## NUMA1 (Nuclear mitotic apparatus protein 1), Sus scrofa [A0A287BP49]

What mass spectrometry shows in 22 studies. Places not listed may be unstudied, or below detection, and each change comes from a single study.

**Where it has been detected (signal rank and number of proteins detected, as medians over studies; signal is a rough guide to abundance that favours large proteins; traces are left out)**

granulosa cells; rank 27 of 3700 (2 studies, 7 to 47)
endometrium; rank 94 of 5100 (1 study)
peripheral blood mononuclear cells; rank 150 of 2800 (1 study)
airway leukocytes; rank 250 of 2400 (1 study)
anterior pituitary cells; rank 470 of 6400 (1 study)
lung lower lobe; rank 360 of 3200 (1 study)
lung upper lobe; rank 360 of 2900 (1 study)
kidney; rank 450 of 3300 (1 study)
right ventricle; rank 560 of 5000 (1 study)
right atrium; rank 590 of 5200 (1 study)
left atrium; rank 610 of 5200 (1 study)
left ventricle; rank 610 of 5000 (1 study)
breast; rank 440 of 2200 (1 study)
pancreatic ductal organoids; rank 920 of 8300 (1 study)
jejunum; rank 670 of 3500 (1 study)
ileum; rank 650 of 3300 (1 study)
cecum; rank 680 of 3500 (1 study)
pancreas; rank 930 of 6500 (2 studies, 820 to 1000)
longissimus dorsi muscle; rank 990 of 5100 (1 study)
stomach fundus; rank 700 of 2400 (1 study)
proximal colon; rank 850 of 3500 (1 study)
lung; rank 1000 of 4600 (1 study)
duodenum; rank 950 of 3500 (1 study)
distal colon; rank 940 of 3200 (1 study)
lung; rank 1100 of 4200 (2 studies, 310 to 1900)
glomerulus; rank 670 of 1400 (1 study)
stomach pylorus; rank 1100 of 3000 (1 study)
artery; rank 1100 of 2100 (1 study)
heart left ventricle; rank 1500 of 3500 (1 study)
caudate nucleus; rank 1900 of 5100 (1 study)
liver; rank 2300 of 5600 (1 study)
skeletal muscle; rank 1700 of 3000 (1 study)
cerebral cortex; rank 3000 of 4600 (1 study)

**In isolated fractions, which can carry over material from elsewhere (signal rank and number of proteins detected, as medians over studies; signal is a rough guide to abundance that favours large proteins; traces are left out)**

breast, decellularized extracellular matrix; rank 350 of 1300 (1 study)

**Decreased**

6 months vs 0 months old, large-body Lijiang pigs [longissimus dorsi muscle of large-body Lijiang pigs]: 2.7× (n=3)
6 months vs 0 months old, small-body Lijiang pigs [longissimus dorsi muscle of small-body Lijiang pigs]: 1.8× (n=3)